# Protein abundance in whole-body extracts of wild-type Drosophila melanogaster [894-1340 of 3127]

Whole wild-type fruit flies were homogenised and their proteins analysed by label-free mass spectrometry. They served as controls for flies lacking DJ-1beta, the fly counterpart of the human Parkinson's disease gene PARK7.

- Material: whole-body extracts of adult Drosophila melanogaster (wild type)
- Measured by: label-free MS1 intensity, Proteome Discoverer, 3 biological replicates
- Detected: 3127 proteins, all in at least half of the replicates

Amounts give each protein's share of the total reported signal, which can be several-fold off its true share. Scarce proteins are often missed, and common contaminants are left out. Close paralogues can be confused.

CG9350: 86 ppm; PCNA (Proliferating cell nuclear antigen): 86 ppm; AcCoAS: 86 ppm; Txl: 85 ppm; Tep2: 85 ppm; CG11835: 85 ppm; CG15369: 85 ppm; larp (La-related protein 1): 85 ppm; Cnx99A: 85 ppm; Scot (Succinyl-CoA:3-ketoacid-coenzyme A transferase, mitochondrial): 85 ppm; RfC4 (Replication factor C subunit 2): 85 ppm; Sams (S-adenosylmethionine synthase): 85 ppm; Nsf2 (Vesicle-fusing ATPase 2): 85 ppm; Cpr62Bc: 85 ppm.
CG8547: 84 ppm; Sps1 (Inactive selenide, water dikinase-like protein): 84 ppm; Sap47 (Synapse-associated protein of 47 kDa): 84 ppm; ben (Ubiquitin-conjugating enzyme E2 N): 84 ppm; path: 84 ppm; CanB2 (Calcineurin subunit B type 2): 84 ppm; Ptcd3 (Small ribosomal subunit protein mS39): 84 ppm; CG2254: 84 ppm; CG10777: 83 ppm; Dhpr: 83 ppm; CG9911: 83 ppm; CG1444: 83 ppm; Mdr50: 83 ppm; Caf1-55 (Chromatin assembly factor 1 p55 subunit): 82 ppm.
Arp1 (Actin-related protein 1): 82 ppm; Fs(2)Ket (Importin subunit beta): 82 ppm; Rho1 (Ras-like GTP-binding protein Rho1): 82 ppm; Prat2: 81 ppm; Cyp6d5 (Probable cytochrome P450 6d5): 81 ppm; CG4951 (Uncharacterized protein CG4951): 81 ppm; Prp8: 81 ppm; CG4729: 80 ppm; Ank: 80 ppm; l(1)G0320: 80 ppm; CG5804: 80 ppm; Ufd1 (Ubiquitin fusion degradation protein 1 homolog): 80 ppm; CG5721 (Armadillo repeat-containing protein 6 homolog): 80 ppm; TotA (Protein Turandot A): 79 ppm.
l(1)G0020 (RNA cytidine acetyltransferase): 79 ppm; RanGAP (Ran GTPase-activating protein): 79 ppm; mEFTs (Elongation factor Ts, mitochondrial): 79 ppm; CAP: 79 ppm; AP-2alpha (AP-2 complex subunit alpha): 79 ppm; Pp2B-14D (Serine/threonine-protein phosphatase 2B catalytic subunit 2): 79 ppm; fau (Protein anoxia up-regulated): 78 ppm; ras (Inosine-5'-monophosphate dehydrogenase): 78 ppm; CHOp24: 78 ppm; CG3226: 78 ppm; Lis-1 (Lissencephaly-1 homolog): 78 ppm; Gbeta13F (Guanine nucleotide-binding protein subunit beta-1): 78 ppm; CG9498: 78 ppm; CG3999: 78 ppm.
CG1532: 77 ppm; Lon (Lon protease homolog, mitochondrial): 77 ppm; eIF3f1 (Eukaryotic translation initiation factor 3 subunit F-1): 77 ppm; Cpr67B: 77 ppm; alphaSnap (Alpha-soluble NSF attachment protein): 77 ppm; CG33129: 77 ppm; CG5044: 77 ppm; Nop56: 76 ppm; CG31343: 76 ppm; Cyp9b2 (Cytochrome P450 9b2): 76 ppm; wdp (Protein windpipe): 76 ppm; Art1: 76 ppm; CG10340: 76 ppm; CG17838: 76 ppm.
CG8209: 75 ppm; yellow-c: 75 ppm; san (Probable N-acetyltransferase san): 75 ppm; r (Multifunctional protein r): 75 ppm; Uggt (UDP-glucose:glycoprotein glucosyltransferase): 74 ppm; mRpS29: 74 ppm; PRL-1 (PRL-1 phosphatase): 74 ppm; CG4598: 74 ppm; CG1236: 73 ppm; emb (Exportin-1): 73 ppm; gho: 73 ppm; Ars2 (Serrate RNA effector molecule homolog): 73 ppm; CtsF (Cathepsin F): 73 ppm; CG4562: 72 ppm.
CG34439: 72 ppm; Nup62 (Nuclear pore glycoprotein p62): 72 ppm; vig: 72 ppm; Amy-d: 72 ppm; Ntf-2: 72 ppm; CG1416: 72 ppm; CG30069: 72 ppm; Fdx2 (Adrenodoxin-like protein 2, mitochondrial): 72 ppm; CG14309: 71 ppm; t (Beta-alanyl-dopamine/carcinine hydrolase): 71 ppm; CG8778: 71 ppm; CG7409: 70 ppm; Ubqn: 70 ppm; Tom70: 70 ppm.
FBpp0072340: 70 ppm; Unc-115a: 70 ppm; Cp18 (Chorion protein S18): 70 ppm; dhd (Thioredoxin-1): 69 ppm; CG5903: 69 ppm; CG4115: 69 ppm; CG10237: 69 ppm; emp: 69 ppm; r-l (Uridine 5'-monophosphate synthase): 69 ppm; CG4586: 69 ppm; CG9149: 69 ppm; SF2: 68 ppm; rump: 68 ppm; Galphao (G protein alpha o subunit): 68 ppm.
Mal-B2: 68 ppm; CG7580: 68 ppm; CG10627: 68 ppm; sel (Protein seele): 68 ppm; Su(var)205 (Heterochromatin protein 1): 68 ppm; ppl (Glycine cleavage system H protein, mitochondrial): 67 ppm; Cpr64Ac: 67 ppm; CG2658: 67 ppm; CG9281: 66 ppm; CG17556: 66 ppm; faf (Probable ubiquitin carboxyl-terminal hydrolase FAF): 66 ppm; CG12171: 66 ppm; eIF5B: 66 ppm; CG2107: 66 ppm.
Adi1 (Acireductone dioxygenase): 66 ppm; unc-45: 66 ppm; CG9330: 66 ppm; CG5844: 65 ppm; Srp68 (Signal recognition particle subunit SRP68): 65 ppm; kcc: 65 ppm; ttm50 (Mitochondrial import inner membrane translocase subunit TIM50-C): 64 ppm; Srp72: 64 ppm; CG12512: 64 ppm; nudC (Nuclear migration protein nudC): 64 ppm; bgm (Very long-chain-fatty-acid--CoA ligase bubblegum): 64 ppm; msps: 63 ppm; CG4802: 63 ppm; CG31373: 63 ppm.
Uba2: 63 ppm; Set (Protein SET): 62 ppm; Rab5 (Ras-related protein Rab5): 62 ppm; RPA1 (Replication protein A 70 kDa DNA-binding subunit): 62 ppm; if (Integrin alpha-PS2): 61 ppm; Hn (Protein henna): 61 ppm; CG7910: 61 ppm; CG7630: 61 ppm; CG14407: 61 ppm; CG32444: 61 ppm; CNBP (CCHC-type zinc finger nucleic acid binding protein): 61 ppm; PH4alphaEFB: 61 ppm; CG6776: 61 ppm; Tim9a (Mitochondrial import inner membrane translocase subunit Tim9): 61 ppm.
Syb (Synaptobrevin): 61 ppm; LKR: 61 ppm; CG4009: 61 ppm; CG11752: 61 ppm; mgr (Prefoldin subunit 3): 60 ppm; Urod (Uroporphyrinogen decarboxylase): 60 ppm; ClC-c: 60 ppm; CG13630: 60 ppm; CG10467: 60 ppm; Hsc70-1 (Heat shock 70 kDa protein cognate 1): 60 ppm; mRpS23: 60 ppm; Nipsnap (Protein NipSnap): 59 ppm; CG10565: 59 ppm; pzg: 59 ppm.
mRpS30: 59 ppm; epsilonCOP: 59 ppm; CG30410: 59 ppm; CG13084: 59 ppm; CG32549: 59 ppm; mEFG1 (Elongation factor G, mitochondrial): 59 ppm; Pax: 59 ppm; poe (Protein purity of essence): 58 ppm; Top2 (DNA topoisomerase 2): 58 ppm; CG14661: 58 ppm; CG31087: 58 ppm; CG5323: 58 ppm; Mal-A6: 58 ppm; Sgt: 58 ppm.
Ipo9 (Importin-9): 58 ppm; verm: 58 ppm; Sod3 (Extracellular superoxide dismutase [Cu-Zn]): 58 ppm; CG17919: 58 ppm; CG16884: 58 ppm; obst-A: 57 ppm; sec63: 57 ppm; l(2)34Fc (Defense protein l(2)34Fc): 57 ppm; CG11796: 57 ppm; CG3107 (Presequence protease, mitochondrial): 57 ppm; RpL36A: 57 ppm; CG5167: 57 ppm; CG17323: 57 ppm; nimB2: 57 ppm.
CG2972: 57 ppm; Gbeta76C (Guanine nucleotide-binding protein subunit beta-2): 56 ppm; His1:CG33807: 56 ppm; Sgs8 (Salivary glue protein Sgs-8): 56 ppm; Alp4 (Alkaline phosphatase 4): 56 ppm; PpD3: 56 ppm; rig (Gem-associated protein 5): 56 ppm; Acox1 (Acyl-coenzyme A oxidase 1): 56 ppm; Sec61beta: 55 ppm; Elongin-C: 55 ppm; Vps13 (Intermembrane lipid transfer protein Vps13): 55 ppm; CG4408: 55 ppm; CG8635 (Zinc finger CCCH domain-containing protein 15 homolog): 55 ppm; CG11334 (Methylthioribose-1-phosphate isomerase): 55 ppm.
CG31549: 55 ppm; Imp: 55 ppm; mfas: 54 ppm; GlnRS (Probable glutamine--tRNA ligase): 54 ppm; CG33470: 54 ppm; Elongin-B: 54 ppm; CD98hc: 54 ppm; CG32528: 54 ppm; CG1885: 54 ppm; Arp3 (Actin-related protein 3): 54 ppm; CG4390: 54 ppm; RpL38 (Large ribosomal subunit protein eL38): 54 ppm; CG7675: 54 ppm; hebe: 53 ppm.
Spp: 53 ppm; Pmm2 (Phosphomannomutase): 53 ppm; Cpr62Bb: 53 ppm; Manf (Mesencephalic astrocyte-derived neurotrophic factor homolog): 53 ppm; CG8736: 53 ppm; CG9009: 53 ppm; ps (RNA-binding protein Pasilla): 53 ppm; se (Pyrimidodiazepine synthase): 53 ppm; Asph: 53 ppm; Pgls (Probable 6-phosphogluconolactonase): 53 ppm; bai (Transmembrane emp24 domain-containing protein bai): 53 ppm; Pcd (Pterin-4-alpha-carbinolamine dehydratase): 53 ppm; CG11444: 53 ppm; CG31739: 52 ppm.
CSN7 (COP9 signalosome complex subunit 7): 52 ppm; Flo1 (Flotillin-1): 52 ppm; Synd: 52 ppm; CG17364: 52 ppm; Mo25 (Protein Mo25): 52 ppm; dod (Putative peptidyl-prolyl cis-trans isomerase dodo): 52 ppm; CG12703: 52 ppm; twf (Twinfilin): 52 ppm; Msr-110: 52 ppm; Syt1 (Synaptotagmin 1): 51 ppm; smid: 51 ppm; CG7054: 51 ppm; Syx1A: 51 ppm; Gfat2: 51 ppm.
rngo: 51 ppm; tyf: 51 ppm; CG34132: 51 ppm; betaCOP (Coatomer subunit beta): 51 ppm; Ccdc56 (Cytochrome c oxidase assembly factor 3, mitochondrial): 51 ppm; Pgant9 (Putative polypeptide N-acetylgalactosaminyltransferase 9): 51 ppm; CG2943: 51 ppm; Mgtor (Nucleoprotein TPR): 50 ppm; pr (6-pyruvoyl tetrahydrobiopterin synthase): 50 ppm; psd (Protein palisade): 50 ppm; CG2118: 50 ppm; Ubc10 (Ubiquitin-conjugating enzyme E2-18 kDa): 50 ppm; CG3961: 50 ppm; dpa (DNA replication licensing factor MCM4): 50 ppm.
CG2930: 50 ppm; Neurochondrin (Neurochondrin homolog): 50 ppm; CG17734: 50 ppm; CG10737: 50 ppm; Rab7 (Ras-related protein Rab7): 50 ppm; Cchl: 50 ppm; Arc42: 49 ppm; Act42A (Actin-42A): 49 ppm; CysRS (Cysteine--tRNA ligase, cytoplasmic): 49 ppm; Mtch: 49 ppm; Tret1 (Trehalose transporter 1): 49 ppm; Plap: 49 ppm; NLaz: 49 ppm; AIF (Putative apoptosis-inducing factor 1, mitochondrial): 49 ppm.
sgg (Protein kinase shaggy): 49 ppm; cindr: 49 ppm; CG31313: 49 ppm; Nup154 (Nuclear pore complex protein Nup154): 49 ppm; CG5618: 48 ppm; CG10990: 48 ppm; CG8963: 48 ppm; Spn42Dd (Serine protease inhibitor 42Dd): 48 ppm; Flo-2: 48 ppm; CG6432: 48 ppm; drk (Growth factor receptor-bound protein 2): 48 ppm; Pka-R1: 48 ppm; CG12321: 48 ppm; CG10550: 47 ppm.
Nmdmc (Bifunctional methylenetetrahydrofolate dehydrogenase/cyclohydrolase, mitochondrial): 47 ppm; GstD9: 47 ppm; CG10672: 47 ppm; GstS1: 47 ppm; Aats-pro: 47 ppm; CG2046: 47 ppm; Npc2a (NPC intracellular cholesterol transporter 2 homolog a): 47 ppm; Aats-his: 47 ppm; baf (Barrier-to-autointegration factor): 47 ppm; mt:CoI (Cytochrome c oxidase subunit 1): 47 ppm; Cbs: 47 ppm; CG5080: 47 ppm; pyd3: 47 ppm; Pfdn6 (Probable prefoldin subunit 6): 47 ppm.
mesh (Protein mesh): 47 ppm; cer: 46 ppm; Cpr65Au: 46 ppm; CG6484: 46 ppm; CG8369: 46 ppm; CG1707: 46 ppm; CG4972: 46 ppm; sturkopf (Lipid droplet-associated hydrolase): 46 ppm; mge: 46 ppm; CtBP: 46 ppm; CG2604: 46 ppm; Cyp9f2 (Probable cytochrome P450 9f2): 46 ppm; Mtp (Microsomal triacylglycerol transfer protein): 46 ppm; Dhod (Dihydroorotate dehydrogenase (quinone), mitochondrial): 46 ppm.
CG5045: 45 ppm; Usp7 (Ubiquitin carboxyl-terminal hydrolase 7): 45 ppm; Mccc2 (Probable methylcrotonoyl-CoA carboxylase beta chain, mitochondrial): 45 ppm; Mal-A3 (Maltase A3): 45 ppm; GstE3: 45 ppm; Mipp1 (Multiple inositol polyphosphate phosphatase 1): 45 ppm; Rab35: 45 ppm; NdufAF4 (NADH dehydrogenase [ubiquinone] 1 alpha subcomplex assembly factor 4): 45 ppm; VhaAC45 (V-type proton ATPase subunit S1): 45 ppm; mRpL18: 45 ppm; CG18547: 45 ppm; RpL15 (Large ribosomal subunit protein eL15): 45 ppm; CG6329: 45 ppm; CG8417: 45 ppm.
Ltn1 (E3 ubiquitin-protein ligase listerin): 44 ppm; CG9527: 44 ppm; alpha-Est7: 44 ppm; Scp2: 44 ppm; CG6000: 44 ppm; CG4199: 44 ppm; Cpr92F: 44 ppm; Galpha49B: 44 ppm; AnxB11 (Annexin B11): 44 ppm; Egm (Complex I assembly factor Egm, mitochondrial): 43 ppm; CG8498: 43 ppm; eIF5 (Eukaryotic translation initiation factor 5): 43 ppm; Hrb87F (Heterogeneous nuclear ribonucleoprotein 87F): 43 ppm; Npc2g: 43 ppm.
l(2)NC136: 43 ppm; CG31472: 43 ppm; Pabp2 (Polyadenylate-binding protein 2): 43 ppm; pic (DNA damage-binding protein 1): 43 ppm; CG5325: 43 ppm; GstE9: 43 ppm; TFAM: 43 ppm; CG9922: 43 ppm; cpx: 43 ppm; CG13917: 42 ppm; mRpS9: 42 ppm; uex (Unextended protein): 42 ppm; mRpL19 (Large ribosomal subunit protein bL19m): 42 ppm; Cpr97Eb: 42 ppm.
CG9338 (UPAR/Ly6 domain-containing protein CG9338): 42 ppm; Sply (Sphingosine-1-phosphate lyase): 42 ppm; Rab6 (Ras-related protein Rab6): 42 ppm; Ide (Insulin-degrading enzyme): 42 ppm; CG9705 (Cold shock domain-containing protein CG9705): 42 ppm; CG9463: 42 ppm; CG7766: 42 ppm; GstE6: 42 ppm; lap: 42 ppm; CG5224: 42 ppm; CG34461: 42 ppm; CG1890: 42 ppm; BicD: 42 ppm; atl (Atlastin): 42 ppm.
Fatp: 42 ppm; CG14109: 42 ppm; Ras64B (Ras-like protein 2): 42 ppm; mRpL37: 42 ppm; Prosbeta3 (Proteasome subunit beta type-3): 42 ppm; CG5397: 42 ppm; CG4019: 41 ppm; cass (Apoptosis inhibitor 5 homolog): 41 ppm; Arf4 (ADP ribosylation factor 4): 41 ppm; nSyb (Neuronal synaptobrevin): 41 ppm; CG9135: 41 ppm; norpA (1-phosphatidylinositol 4,5-bisphosphate phosphodiesterase): 41 ppm; CG16985: 41 ppm; ics: 41 ppm.
CG6950: 41 ppm; CG12119: 41 ppm; Cpr49Ah: 41 ppm; Prp19: 41 ppm; CG9921: 41 ppm; CG31548: 41 ppm; CG11050: 40 ppm; Vha100-1: 40 ppm; Rap1 (Ras-related protein Rap1): 40 ppm; CG3603: 40 ppm; CG40045: 40 ppm; Eaat1: 40 ppm; Agxt (Alanine--glyoxylate aminotransferase): 40 ppm; Dek: 40 ppm.
CG5112: 40 ppm; mRpL44: 40 ppm; CG3662: 40 ppm; CG5171: 40 ppm; Pka-C1 (cAMP-dependent protein kinase catalytic subunit 1): 40 ppm; CG1213: 40 ppm; Tsf2 (Transferrin 2): 39 ppm; Brr2 (U5 small nuclear ribonucleoprotein 200 kDa helicase): 39 ppm; Pect: 39 ppm; Hrb98DE (Heterogeneous nuclear ribonucleoprotein A1): 39 ppm; Lasp (LIM and SH3 domain protein Lasp): 39 ppm; MESK2: 39 ppm; Pfdn5 (Probable prefoldin subunit 5): 39 ppm; BicC (Protein bicaudal C): 39 ppm.
CG9306: 39 ppm; CalpA: 39 ppm; CG9231 (UPF0389 protein CG9231): 39 ppm; ltd: 39 ppm; Megalin: 39 ppm; CG15828: 39 ppm; prc: 39 ppm; Vha100-5: 39 ppm; CG4670: 39 ppm; Calx (Sodium/calcium exchanger Calx): 38 ppm; CG5506: 38 ppm; hoe1: 38 ppm; SrpRalpha (Signal recognition particle receptor subunit alpha homolog): 38 ppm; mRpS26 (Small ribosomal subunit protein mS26): 38 ppm.
CG1907: 38 ppm; Fad2: 38 ppm; Jupiter (Microtubule-associated protein Jupiter): 38 ppm; igl: 38 ppm; Ak3 (GTP:AMP phosphotransferase, mitochondrial): 38 ppm; SmD2 (Probable small nuclear ribonucleoprotein Sm D2): 38 ppm; Dap160: 38 ppm; His2A (Histone H2A): 38 ppm; Atox1: 38 ppm; CG3534: 37 ppm; GstD3 (Inactive glutathione S-transferase D3): 37 ppm; CAH1: 37 ppm; CG6852: 37 ppm.